**FI23714p1 (Nrd1), Drosophila melanogaster [Q9VYT3]**

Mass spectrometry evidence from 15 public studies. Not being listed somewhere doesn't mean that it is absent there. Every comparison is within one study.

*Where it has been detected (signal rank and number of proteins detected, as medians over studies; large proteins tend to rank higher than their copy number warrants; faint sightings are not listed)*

- testis — #320 of 5700 (1 study)
- S2R+ cells — #390 of 4200 (1 study)
- embryo — #610 of 1600 (1 study)
- S2 cells (Drosophila melanogaster with Cricket paralysis virus) — #700 of 1400 (1 study)
- prepupa — #1600 of 6900 (1 study)
- S2 cells — #700 of 1400 (1 study)
- male accessory gland — #870 of 1600 (1 study)
- larva — #1600 of 5100 (2 studies, 1400 to 1800)
- midgut — #1200 of 2400 (1 study)
- head — #2200 of 5300 (3 studies, 1500 to 2300)

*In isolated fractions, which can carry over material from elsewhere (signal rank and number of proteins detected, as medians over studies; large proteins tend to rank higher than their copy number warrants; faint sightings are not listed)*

- L2-4 cells, final pellet — #250 of 3300 (1 study)
- L2-4 cells, cytoplasm — #760 of 3300 (1 study)

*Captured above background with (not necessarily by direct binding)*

- immunoprecipitates from synaptosome preparations of adult Drosophila melanogaster heads | anti-BRP immunoprecipitation vs IgG control | 16× (n=4)
- anti-GFP pull-downs from Drosophila S2 cells vs anti-GFP pull-downs from Drosophila S2 cells expressing GFP | detour:GFP pull-down vs GFP alone | quantified only in detour:GFP (n=3)

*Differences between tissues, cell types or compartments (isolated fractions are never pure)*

- Drosophila melanogaster | jump muscle vs flight muscle | 1.5× higher (n=2)